itr-1 Inositol 1,4,5-trisphosphate receptor itr-1 in Caenorhabditis elegans

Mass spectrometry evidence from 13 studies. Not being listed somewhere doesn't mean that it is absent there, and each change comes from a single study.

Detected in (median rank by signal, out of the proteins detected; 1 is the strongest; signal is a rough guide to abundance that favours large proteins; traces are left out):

young adult  no. 1000 of 5200 (2 studies, 450 to 1600)
intestine  no. 1400 of 2100 (1 study)
whole organism  no. 2400 of 4500 (1 study)
gravid adult  no. 2100 of 3400 (1 study)
larva  no. 2200 of 3300 (1 study)
whole body  no. 3100 of 5300 (4 studies, 3000 to 3900)
whole animal  no. 3200 of 5500 (2 studies, 2800 to 3700)
L4 larva  no. 3600 of 6000 (1 study)

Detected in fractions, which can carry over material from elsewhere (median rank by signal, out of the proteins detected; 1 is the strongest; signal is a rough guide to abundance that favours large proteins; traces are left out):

L4 larva, mitochondria  no. 1500 of 5900 (1 study)

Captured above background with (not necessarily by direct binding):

SUTU-7::TurboID pull-down vs SEC-61.B TurboID control — streptavidin pull-downs of biotinylated proteins from whole L4/young adult Caenorhabditis elegans MP3 strain — 2.6× (n=3)
SUTU-7::TurboID pull-down in maco-1 mutant vs SEC-61.B TurboID control — streptavidin pull-downs of biotinylated proteins from whole L4/young adult Caenorhabditis elegans MP3 strain — 3× (n=3)

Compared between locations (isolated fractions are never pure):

gonad vs intestine, single-worm tissue — Caenorhabditis elegans — quantified only in intestine, 1 worm (n=6)
gonad vs intestine, tissue pooled from five worms — Caenorhabditis elegans — quantified only in intestine, 5 worms (n=4)
gonad vs intestine — Caenorhabditis elegans — quantified only in intestine (n=3)